EWSR1 EWS RNA binding protein 1, Bos taurus

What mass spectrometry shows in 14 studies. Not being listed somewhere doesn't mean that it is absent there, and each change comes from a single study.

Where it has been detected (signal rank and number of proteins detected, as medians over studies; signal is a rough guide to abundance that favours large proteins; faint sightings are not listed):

  myoblasts; #400 of 4800 (1 study)
  anterior pituitary; #850 of 3800 (1 study)
  testis; #940 of 4400 (1 study)
  endometrial epithelial cells; #780 of 1700 (1 study)
  cumulus cells; #990 of 2100 (1 study)
  blastocyst; #1100 of 2200 (2 studies, 1000 to 1100)
  granulosa cells; #1500 of 4100 (1 study)
  rumen epithelium; #1300 of 3000 (1 study)
  arcuate nucleus; #1700 of 4300 (1 study)
  MDBK cells; #1500 of 3100 (1 study)
  MDBK cells (Bos taurus with Caprine alphaherpesvirus 1); #1600 of 3100 (1 study)
  corpus luteum; #1200 of 1700 (1 study)
  kidney; #3100 of 5200 (1 study)

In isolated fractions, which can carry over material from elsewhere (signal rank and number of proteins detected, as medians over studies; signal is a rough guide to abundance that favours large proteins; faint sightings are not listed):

  rod outer segments, membranes; #720 of 2900 (1 study)

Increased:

  estrous cycle day 8-12 vs day 5-7 [corpus luteum of German Fleckvieh dairy cows]: 1.5x (n=8)

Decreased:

  pregnancy month >7 vs month 1-2 [corpus luteum of German Fleckvieh dairy cows]: 2.1x (n=8)